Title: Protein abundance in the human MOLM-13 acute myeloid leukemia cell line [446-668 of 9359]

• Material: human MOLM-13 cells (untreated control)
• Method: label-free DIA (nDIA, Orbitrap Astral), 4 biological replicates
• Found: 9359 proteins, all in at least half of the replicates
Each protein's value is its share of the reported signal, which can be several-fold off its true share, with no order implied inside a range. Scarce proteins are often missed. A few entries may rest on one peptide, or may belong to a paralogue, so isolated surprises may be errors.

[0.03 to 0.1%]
• ABCF1
• ACOT13
• ACTR3
• ADK
• AHSA1
• AIMP1
• ANP32E
• ANXA1
• APMAP
• ARF4
• ARPC2
• ATP1A1
• ATP5F1C
• ATP5ME
• ATP5PB
• BLMH
• CA2
• CAD
• CAND1
• CAPG
• CAPN1
• CBR1
• CNDP2
• CNN2
• CORO1A
• CYB5B
• DDT
• DDX17
• DDX3X
• DDX50
• DECR1
• DPYSL2
• ECH1
• EIF2S1
• EIF2S3
• EIF3A
• EIF3B
• EIF3C
• EIF3D
• EIF3H
• EIF3I
• EIF3J
• EIF3L
• EIF4A3
• EIF4G1
• EPRS1
• ETFA
• EWSR1
• FBLL1
• FDPS
• FH
• FLNB
• FUBP1
• G3BP1
• GARS1
• GGH
• GLUD1
• GOT2
• GSPT2
• GTF2I
• HADHA
• HDAC1
• HDGF
• HNRNPF
• HNRNPR
• HPRT1
• HSD17B4
• HYOU1
• IDH1
• IPO5
• IPO7
• KHDRBS1
• LAP3
• LASP1
• LMNB2
• LYPLA1
• MAT2B
• MCM3
• MCM4
• MCM5
• MCM6
• MGST1
• MRPL12
• MYDGF
• MYL9
• NAP1L4
• NARS1
• NDUFA5
• NUDT21
• OLA1
• OTUB1
• PAFAH1B2
• PAFAH1B3
• PARP1
• PDAP1
• PEPD
• PFDN2
• PGLS
• PGRMC2
• PLIN3
• PPA2
• PRPF19
• PSMA2
• PSMA7
• PSMB1
• PSMB2
• PSMB3
• PSMB6
• PSMC1
• PSMC5
• PSMD14
• PSMD4
• PTGES3
• RAB5A
• RAB6B
• RAC1
• RARS1
• RCC2
• RPA1
• RPL32
• RPL34
• RPL37A
• RPS15
• RPS21
• SARS1
• SEC61A1
• SEPTIN7
• SF3A3
• SF3B1
• SLC3A2
• SLIRP
• SNRPA
• SNRPA1
• SNRPE
• SNRPN
• SNU13
• SRP14
• SRSF3
• SSBP1
• SSRP1
• STRAP
• STT3A
• SUGT1
• SUMO2
• TCEA2
• TMED9
• TMEM109
• TMX1
• TOMM20
• TOMM40
• TOP1
• TPD52
• TPT1
• TRA2B
• TUBA1C
• TUBA3C/TUBA3D
• TUBA4A
• TXNDC17
• UBE2D2
• UBE2K
• UBE2L3
• UGP2
• UQCRC1
• UQCRC2
• VAMP8
• VAPA
• VAT1
• WARS1
• YARS1

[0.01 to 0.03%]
• ACAT1
• ANP32B
• API5
• ARHGAP1
• ARL1
• ARPC3
• BUB3
• CALU
• CD44
• CDC42
• CDK1
• COPE
• COTL1
• CPNE1
• DHX15
• EIF1
• EIF3E
• EIF3K
• EIF4B
• ETFB
• FARSA
• G3BP2
• GLO1
• HSD17B10
• IMPA1
• LMNA
• MRPS27
• MRTO4
• MTPN
• NASP
• NPEPPS
• NUP93
• PGAM5
• PPP2CA
• PRPF8
• PUF60
• RAB10
• RAD23B
• RILPL1
• RTCB
• SCP2
• SH3BGRL
• SRPRB
• TAGLN3
• TARS1
• TIA1
• TMSB4X
• TOP2A
• TOP2B
• TXNL1
• U2SURP
• UBE2M
• YWHAG
• YWHAH